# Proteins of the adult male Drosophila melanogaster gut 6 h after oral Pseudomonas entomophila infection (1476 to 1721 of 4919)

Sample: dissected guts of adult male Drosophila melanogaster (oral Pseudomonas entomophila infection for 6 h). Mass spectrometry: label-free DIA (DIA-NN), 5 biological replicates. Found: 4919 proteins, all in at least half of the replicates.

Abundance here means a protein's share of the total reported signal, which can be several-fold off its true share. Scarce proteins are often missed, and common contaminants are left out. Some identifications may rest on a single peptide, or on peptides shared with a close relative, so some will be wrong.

| Gene | Name | Organism | Amount (ppm) |
| --- | --- | --- | --- |
| Uch-L5 | Ubiquitin carboxyl-terminal hydrolase | Drosophila melanogaster | 90 |
| NP15.6 | NADH dehydrogenase [ubiquinone] 1 beta subcomplex subunit 11, mitochondrial | Drosophila melanogaster | 90 |
| Srp14 | Signal recognition particle 14 kDa protein | Drosophila melanogaster | 90 |
| Dmel\CG32195 | Uncharacterized protein, isoform A | Drosophila melanogaster | 89 |
| l(2)tid | DnaJ homolog l(2)tid, mitochondrial | Drosophila melanogaster | 89 |
| Hacd1 | Very-long-chain (3R)-3-hydroxyacyl-CoA dehydratase | Drosophila melanogaster | 89 |
| HUWE1 | HECT-type E3 ubiquitin transferase | Drosophila melanogaster | 89 |
| ND-B14.5A | NADH dehydrogenase [ubiquinone] 1 alpha subcomplex subunit 7 | Drosophila melanogaster | 89 |
| CG10220 | RH47216p | Drosophila melanogaster | 89 |
| Atg8a | Autophagy-related 8a, isoform A | Drosophila melanogaster | 89 |
| par-1 | Non-specific serine/threonine protein kinase | Drosophila melanogaster | 89 |
| rplX | Large ribosomal subunit protein uL24 | Pseudomonas entomophila | 89 |
| pnp | Polyribonucleotide nucleotidyltransferase | Pseudomonas entomophila | 89 |
| Dap160 | Dynamin associated protein 160, isoform D | Drosophila melanogaster | 88 |
| eno | Enolase | Pseudomonas entomophila | 88 |
| Uggt | UDP-glucose:glycoprotein glucosyltransferase | Drosophila melanogaster | 88 |
| Sh3beta | SH3 domain-binding glutamic acid-rich protein homolog | Drosophila melanogaster | 88 |
| Hrb87F | Heterogeneous nuclear ribonucleoprotein 87F | Drosophila melanogaster | 88 |
| Ufc1 | Ubiquitin-fold modifier-conjugating enzyme 1 | Drosophila melanogaster | 88 |
| Pis | CDP-diacylglycerol--inositol 3-phosphatidyltransferase | Drosophila melanogaster | 88 |
| beta-PheRS | Phenylalanine--tRNA ligase beta subunit | Drosophila melanogaster | 88 |
| mus201 | FI23547p1 | Drosophila melanogaster | 88 |
| AnxB10 | Annexin B10 | Drosophila melanogaster | 88 |
| if | Integrin alpha-PS2 | Drosophila melanogaster | 88 |
| AP-1sigma | AP complex subunit sigma | Drosophila melanogaster | 87 |
| Spn77Bc | GH21475p | Drosophila melanogaster | 87 |
| Stt3A | Dolichyl-diphosphooligosaccharide--protein glycotransferase | Drosophila melanogaster | 87 |
| GckIII | non-specific serine/threonine protein kinase | Drosophila melanogaster | 87 |
| ifc | Sphingolipid delta(4)-desaturase DES1 | Drosophila melanogaster | 87 |
| Dmel\CG13369 | Ribokinase | Drosophila melanogaster | 87 |
| GlnRS | Probable glutamine--tRNA ligase | Drosophila melanogaster | 87 |
| sgl | UDP-glucose 6-dehydrogenase | Drosophila melanogaster | 87 |
| rl | Mitogen-activated protein kinase ERK-A | Drosophila melanogaster | 87 |
| Catsup | Protein catecholamines up | Drosophila melanogaster | 87 |
| Dmel\CG4115 | LD12305p | Drosophila melanogaster | 87 |
| EP(3)3622 | LD45603p | Drosophila melanogaster | 87 |
| Tango5 | FI17817p1 | Drosophila melanogaster | 86 |
| Dmel\CG4586 | Acyl-coenzyme A oxidase | Drosophila melanogaster | 86 |
| ribH | 6,7-dimethyl-8-ribityllumazine synthase | Pseudomonas entomophila | 86 |
| Rnp4F | RNA-binding protein 4F | Drosophila melanogaster | 86 |
| Papss | PAPS synthetase, isoform D | Drosophila melanogaster | 86 |
| Dmel\CG16826 | Uncharacterized protein, isoform A | Drosophila melanogaster | 86 |
| Mkk4 | MAP kinase kinase 4, isoform A | Drosophila melanogaster | 86 |
| Dmel\CG13893 | RE68566p | Drosophila melanogaster | 86 |
| Mccc2 | Probable methylcrotonoyl-CoA carboxylase beta chain, mitochondrial | Drosophila melanogaster | 86 |
| Dmel\CG17154 | IP04456p | Drosophila melanogaster | 86 |
| rpmD | Large ribosomal subunit protein uL30 | Pseudomonas entomophila | 86 |
| St3 | Sulfotransferase 3, isoform C | Drosophila melanogaster | 86 |
| Prat | Amidophosphoribosyltransferase | Drosophila melanogaster | 86 |
| Sac1 | Phosphatidylinositol-3-phosphatase SAC1 | Drosophila melanogaster | 86 |
| Dmel\CG34026 | GEO11136p1 | Drosophila melanogaster | 86 |
| Dmel\CG4301 | Phospholipid-transporting ATPase | Drosophila melanogaster | 86 |
| CG13601 | Putative OPA3-like protein CG13603 | Drosophila melanogaster | 86 |
| Dmel\CG3984 | Uncharacterized protein | Drosophila melanogaster | 86 |
| Tom70 | FI03495p | Drosophila melanogaster | 86 |
| tartan/capricious-like | RE09008p | Drosophila melanogaster | 85 |
| OXA1L | BcDNA.GH02220 | Drosophila melanogaster | 85 |
| lace | serine C-palmitoyltransferase | Drosophila melanogaster | 85 |
| Dmel\CG17097 | AB hydrolase-1 domain-containing protein | Drosophila melanogaster | 85 |
| Dhod | Dihydroorotate dehydrogenase (quinone), mitochondrial | Drosophila melanogaster | 85 |
| Ubc10 | Ubiquitin-conjugating enzyme E2-18 kDa | Drosophila melanogaster | 85 |
| dapB | 4-hydroxy-tetrahydrodipicolinate reductase | Pseudomonas entomophila | 85 |
| Cyp4p1 | Cytochrome P450 4p1 | Drosophila melanogaster | 85 |
| Dmel\CG1774 | GH08048p | Drosophila melanogaster | 85 |
| Dmel\CG42371 | GH19557p | Drosophila melanogaster | 85 |
| Dmel\CG2076 | RH72958p | Drosophila melanogaster | 84 |
| l(1)G0289 | LD40707p | Drosophila melanogaster | 84 |
| Trp1 | Translocation protein SEC62 | Drosophila melanogaster | 84 |
| Dmel\CG6230 | FI03653p | Drosophila melanogaster | 84 |
| mRpL22 | Large ribosomal subunit protein uL22m | Drosophila melanogaster | 84 |
| SrpRbeta | Signal recognition particle receptor subunit beta | Drosophila melanogaster | 84 |
| NHP2 | H/ACA ribonucleoprotein complex subunit 2 | Drosophila melanogaster | 84 |
| BcDNA.GH02439 | BcDNA.GH02439 | Drosophila melanogaster | 84 |
| Mgtor | Nucleoprotein TPR | Drosophila melanogaster | 84 |
| Dmel\CG13510 | MIP04282p | Drosophila melanogaster | 83 |
| Chchd3 | Coiled-coil-helix-coiled-coil-helix domain containing 3 | Drosophila melanogaster | 83 |
| Dmel\CG15739 | RE04130p | Drosophila melanogaster | 83 |
| Dmel\CG11444 | GM14292p | Drosophila melanogaster | 83 |
| NUCB1 | Nucleobindin 1 | Drosophila melanogaster | 83 |
| CG31063 | Uridine diphosphate glucose pyrophosphatase NUDT14 | Drosophila melanogaster | 83 |
| Tig | Tiggrin | Drosophila melanogaster | 83 |
| Nfs1 | Cysteine desulfurase, mitochondrial | Drosophila melanogaster | 83 |
| Pur-alpha | Purine-rich binding protein-alpha, isoform B | Drosophila melanogaster | 83 |
| Nepl21 | Neprilysin-like 21 | Drosophila melanogaster | 83 |
| Vha14-1 | V-type proton ATPase subunit F 1 | Drosophila melanogaster | 83 |
| pyrH | Uridylate kinase | Pseudomonas entomophila | 83 |
| RPA2 | CG9273 protein | Drosophila melanogaster | 83 |
| eff | Ubiquitin-conjugating enzyme E2-17 kDa | Drosophila melanogaster | 83 |
| Ars2 | Serrate RNA effector molecule homolog | Drosophila melanogaster | 83 |
| Dmel\CG6180 | GH25425p | Drosophila melanogaster | 82 |
| Rbcn-3A | Rabconnectin-3A | Drosophila melanogaster | 82 |
| Dmel\CG6067 | Peptidase S1 domain-containing protein | Drosophila melanogaster | 82 |
| Mtr3 | FI01414p | Drosophila melanogaster | 82 |
| Akap200 | A-kinase anchor protein 200 | Drosophila melanogaster | 82 |
| sgg | Protein kinase shaggy | Drosophila melanogaster | 82 |
| Gint3 | GDI interacting protein 3, isoform B | Drosophila melanogaster | 82 |
| meigo | Solute carrier family 35 member B1 homolog | Drosophila melanogaster | 82 |
| Dmel\CG10237 | LD41874p | Drosophila melanogaster | 82 |
| Fnta | Farnesyl transferase alpha, isoform A | Drosophila melanogaster | 82 |
| Synj | Phosphoinositide 5-phosphatase | Drosophila melanogaster | 82 |
| Cbp80 | Nuclear cap-binding protein subunit 1 | Drosophila melanogaster | 82 |
| Cyp6w1 | Probable cytochrome P450 6w1 | Drosophila melanogaster | 82 |
| tsu | RNA-binding protein 8A | Drosophila melanogaster | 81 |
| KP78a | Serine/threonine-protein kinase par-1 | Drosophila melanogaster | 81 |
| DCTN1-p150 | Dynactin subunit 1 | Drosophila melanogaster | 81 |
| Sccpdh1 | AT14148p | Drosophila melanogaster | 81 |
| sqa | Spaghetti-squash activator, isoform C | Drosophila melanogaster | 81 |
| mt:CoI | Cytochrome c oxidase subunit 1 | Drosophila melanogaster | 81 |
| Gfat1 | Glutamine--fructose-6-phosphate transaminase (isomerizing) | Drosophila melanogaster | 81 |
| Dmel\CG8066 | GEO08281p1 | Drosophila melanogaster | 81 |
| lap | Phosphatidylinositol-binding clathrin assembly protein LAP | Drosophila melanogaster | 81 |
| p24-1 | P24-related-1, isoform A | Drosophila melanogaster | 81 |
| Twdlbeta | Tweedlebeta | Drosophila melanogaster | 81 |
| parvin | GH23568p | Drosophila melanogaster | 80 |
| CG7194 | Cyclic GMP-AMP synthase-like protein | Drosophila melanogaster | 80 |
| Dmel\CG1703 | ATP-binding cassette sub-family F member 1 | Drosophila melanogaster | 80 |
| CG33254 | Uncharacterized protein, isoform A | Drosophila melanogaster | 80 |
| Rap2l | Small monomeric GTPase | Drosophila melanogaster | 80 |
| CAH2 | Carbonic anhydrase 2, isoform A | Drosophila melanogaster | 80 |
| Dmel\CG9259 | IP12580p1 | Drosophila melanogaster | 80 |
| ArfGAP3 | ADP-ribosylation factor GTPase activating protein 3, isoform H | Drosophila melanogaster | 80 |
| mRpL12 | GM03767p | Drosophila melanogaster | 80 |
| dy | Dusky | Drosophila melanogaster | 80 |
| Cam | Calmodulin | Drosophila melanogaster | 80 |
| dlg1 | Disks large 1 tumor suppressor protein | Drosophila melanogaster | 80 |
| Polr2E | RPB5 homolog | Drosophila melanogaster | 79 |
| Mco1 | FI03373p | Drosophila melanogaster | 79 |
| Flo1 | Flotillin-1 | Drosophila melanogaster | 79 |
| tral | Trailer hitch, isoform H | Drosophila melanogaster | 79 |
| CSN6 | COP9 signalosome complex subunit 6 | Drosophila melanogaster | 79 |
| Syx13 | LD27581p | Drosophila melanogaster | 79 |
| Dmel\CG13325 | GH20325p | Drosophila melanogaster | 79 |
| Sec24AB | Secretory 24AB, isoform A | Drosophila melanogaster | 79 |
| Desat1 | Desaturase 1, isoform A | Drosophila melanogaster | 79 |
| Hrs | Hepatocyte growth factor-regulated tyrosine kinase substrate | Drosophila melanogaster | 79 |
| CG12375 | Beta-lactamase-like protein 2 homolog | Drosophila melanogaster | 79 |
| Mec2 | Mec2 | Drosophila melanogaster | 79 |
| Lerp | Lysosomal enzyme receptor protein, isoform E | Drosophila melanogaster | 79 |
| Dmel\CG17271 | Uncharacterized protein, isoform A | Drosophila melanogaster | 79 |
| Dmel\CG3663 | Isochorismatase domain-containing protein 1 | Drosophila melanogaster | 79 |
| Ubc4 | Ubiquitin-conjugating enzyme E2-22 kDa | Drosophila melanogaster | 78 |
| cl | Thioredoxin domain-containing protein 17 | Drosophila melanogaster | 78 |
| Dcr-2 | Endoribonuclease Dcr-2 | Drosophila melanogaster | 78 |
| loj | LD30746p | Drosophila melanogaster | 78 |
| Dmel\CG8562 | FI02848p | Drosophila melanogaster | 78 |
| didum | Dilute class unconventional myosin, isoform C | Drosophila melanogaster | 78 |
| RhoGAP1A | Rho GTPase activating protein at 1A, isoform E | Drosophila melanogaster | 78 |
| AP-1mu | Adaptor protein complex 1, mu subunit | Drosophila melanogaster | 78 |
| Abca3 | ATP binding cassette subfamily A, isoform B | Drosophila melanogaster | 78 |
| Nt5a | 5'-nucleotidase domain-containing protein 1 | Drosophila melanogaster | 78 |
| mtd | Mustard, isoform V | Drosophila melanogaster | 77 |
| Pp2B-14D/CanA-14F | Serine/threonine-protein phosphatase 2B catalytic subunit 2 | Drosophila melanogaster | 77 |
| CG14729 | RNA helicase aquarius | Drosophila melanogaster | 77 |
| ATPsynCF6 | ATP synthase-coupling factor 6, mitochondrial | Drosophila melanogaster | 77 |
| Rcc1 | Regulator of chromosome condensation | Drosophila melanogaster | 77 |
| mago | Protein mago nashi | Drosophila melanogaster | 77 |
| Nasp | Nuclear autoantigenic sperm protein homolog | Drosophila melanogaster | 77 |
| ArgRS | Probable arginine--tRNA ligase, cytoplasmic | Drosophila melanogaster | 77 |
| Dhpr | Dihydropteridine reductase | Drosophila melanogaster | 77 |
| Uev1A | GEO06356p1 | Drosophila melanogaster | 77 |
| Prx6005 | Peroxiredoxin 6005 | Drosophila melanogaster | 77 |
| mor | Brahma associated protein 155 kDa | Drosophila melanogaster | 77 |
| Yp3 | Vitellogenin-3 | Drosophila melanogaster | 77 |
| Esyt2 | Extended synaptotagmin-like protein 2, isoform C | Drosophila melanogaster | 77 |
| Dmel\CG18747 | Arrestin_C domain-containing protein | Drosophila melanogaster | 77 |
| CT19169 | GH09241p | Drosophila melanogaster | 77 |
| Ufl1 | E3 UFM1-protein ligase 1 homolog | Drosophila melanogaster | 76 |
| Dmel\CG11034 | Venom dipeptidyl peptidase 4 | Drosophila melanogaster | 76 |
| thrS | Threonine--tRNA ligase | Pseudomonas entomophila | 76 |
| Rbcn-3B | Rabconnectin-3B, isoform A | Drosophila melanogaster | 76 |
| Lsp2 | Larval serum protein 2 | Drosophila melanogaster | 76 |
| Vha100-1 | V-type proton ATPase subunit a | Drosophila melanogaster | 76 |
| Dmel\CG5567 | FI11325p | Drosophila melanogaster | 76 |
| l(2)k14505 | Lethal (2) k14505, isoform A | Drosophila melanogaster | 76 |
| Stim | Stromal interaction molecule homolog | Drosophila melanogaster | 76 |
| EndoA | Endophilin-A | Drosophila melanogaster | 76 |
| Gmd | GDP-mannose 4,6 dehydratase | Drosophila melanogaster | 76 |
| EMC1 | ER membrane protein complex subunit 1 | Drosophila melanogaster | 76 |
| rpsF | Small ribosomal subunit protein bS6 | Pseudomonas entomophila | 75 |
| Ndf | Cytokine-like nuclear factor N-PAC | Drosophila melanogaster | 75 |
| lqf | FI19443p1 | Drosophila melanogaster | 75 |
| gish | Gilgamesh, isoform L | Drosophila melanogaster | 75 |
| Uba2 | SUMO-activating enzyme subunit | Drosophila melanogaster | 75 |
| Nsun2 | tRNA (cytosine(34)-C(5))-methyltransferase | Drosophila melanogaster | 75 |
| CG15675 | GM01014p | Drosophila melanogaster | 75 |
| Trxr2 | Thioredoxin reductase 2, mitochondrial | Drosophila melanogaster | 75 |
| Stoml2 | IP15825p | Drosophila melanogaster | 75 |
| Pvr | PDGF-and VEGF-receptor related, isoform J | Drosophila melanogaster | 75 |
| Pkn | Serine/threonine-protein kinase N | Drosophila melanogaster | 75 |
| alpha-Est3 | Alpha-Esterase-3, isoform A | Drosophila melanogaster | 75 |
| Ho | Heme oxygenase | Drosophila melanogaster | 75 |
| fadB | Fatty acid oxidation complex subunit alpha | Pseudomonas entomophila | 74 |
| Polr2B | DNA-directed RNA polymerase II subunit RPB2 | Drosophila melanogaster | 74 |
| Ccs | Superoxide dismutase | Drosophila melanogaster | 74 |
| Lsd-2 | Lipid storage droplets surface-binding protein 2 | Drosophila melanogaster | 74 |
| Dys | Dystrophin, isoforms A/C/F/G/H | Drosophila melanogaster | 74 |
| Spase12 | Signal peptidase complex subunit 1 | Drosophila melanogaster | 74 |
| scrib | Protein lap4 | Drosophila melanogaster | 74 |
| mRpS5 | Mitochondrial ribosomal protein S5, isoform A | Drosophila melanogaster | 74 |
| Dmel\CG8199 | 2-oxoisovalerate dehydrogenase subunit alpha | Drosophila melanogaster | 74 |
| nes | Lysophospholipid acyltransferase 5 | Drosophila melanogaster | 74 |
| CG11740 | RE08932p | Drosophila melanogaster | 74 |
| san | Probable N-acetyltransferase san | Drosophila melanogaster | 73 |
| Cds | Phosphatidate cytidylyltransferase, photoreceptor-specific | Drosophila melanogaster | 73 |
| Dmel\CG3198 | RH42690p | Drosophila melanogaster | 73 |
| Trs31 | Trafficking protein particle complex subunit 5 | Drosophila melanogaster | 73 |
| Fmr1 | Fragile X messenger ribonucleoprotein 1 homolog | Drosophila melanogaster | 73 |
| Pex3 | Peroxisomal assembly protein PEX3 | Drosophila melanogaster | 73 |
| SNF4Agamma | LD22662p | Drosophila melanogaster | 73 |
| Wdfy2 | LD41958p | Drosophila melanogaster | 73 |
| Dmel\CG2187 | Uncharacterized protein D3-100EF | Drosophila melanogaster | 73 |
| Cyp12e1 | Probable cytochrome P450 12e1, mitochondrial | Drosophila melanogaster | 73 |
| cass | Apoptosis inhibitor 5 homolog | Drosophila melanogaster | 73 |
| Cp190 | Centrosome-associated zinc finger protein Cp190 | Drosophila melanogaster | 73 |
| Ddrgk1 | DDRGK domain-containing protein 1 | Drosophila melanogaster | 73 |
| CG33091 | Uncharacterized protein, isoform A | Drosophila melanogaster | 72 |
| Nrg | Neuroglian | Drosophila melanogaster | 72 |
| Dmel\CG3226 | Calcyclin-binding protein | Drosophila melanogaster | 72 |
| ND-23 | NADH dehydrogenase (ubiquinone) 23 kDa subunit | Drosophila melanogaster | 72 |
| Jhbp14 | BcDNA.GH05536 | Drosophila melanogaster | 72 |
| Dmel\CG11975 | LD32381p | Drosophila melanogaster | 72 |
| mRpL40 | Mitochondrial ribosomal protein L40 | Drosophila melanogaster | 72 |
| TpnC73F | Troponin C, isoform 3 | Drosophila melanogaster | 72 |
| clone | Large proline-rich protein BAG6 | Drosophila melanogaster | 72 |
| Tcs3 | Probable tRNA N6-adenosine threonylcarbamoyltransferase | Drosophila melanogaster | 72 |
| Dmel\CG7382 | Mitochondrial import inner membrane translocase subunit Tim21 | Drosophila melanogaster | 72 |
| mRpL37 | Large ribosomal subunit protein mL37 | Drosophila melanogaster | 72 |
| Vha100-4 | V-type proton ATPase subunit a | Drosophila melanogaster | 72 |
| Dmel\CG8149 | LD31448p | Drosophila melanogaster | 72 |
| GstD10 | Glutathione S transferase D10, isoform A | Drosophila melanogaster | 72 |
| CG5340 | LD12611p | Drosophila melanogaster | 72 |
| qm | Quemao, isoform A | Drosophila melanogaster | 72 |
| Strn-Mlck | Stretchin-Mlck, isoform U | Drosophila melanogaster | 71 |
| rpsH | Small ribosomal subunit protein uS8 | Pseudomonas entomophila | 71 |
| Dmel\CG5853 | FI22810p1 | Drosophila melanogaster | 71 |
| eIF2A | Eukaryotic translation initiation factor 2A | Drosophila melanogaster | 71 |
| sw | Cytoplasmic dynein 1 intermediate chain | Drosophila melanogaster | 71 |
| aspS | Aspartate--tRNA(Asp/Asn) ligase | Pseudomonas entomophila | 71 |
| Top2 | DNA topoisomerase 2 | Drosophila melanogaster | 71 |
| Tmem208 | Transmembrane protein 208 | Drosophila melanogaster | 71 |
| Cyp6a13 | Probable cytochrome P450 6a13 | Drosophila melanogaster | 71 |
| msps | Protein mini spindles | Drosophila melanogaster | 71 |
| Nup205 | Nuclear pore complex protein Nup205 | Drosophila melanogaster | 71 |
| Scamp | Secretory carrier-associated membrane protein | Drosophila melanogaster | 71 |
| Dmel\CG1309 | GH07444p | Drosophila melanogaster | 71 |
| Rfk | Putative riboflavin kinase | Drosophila melanogaster | 71 |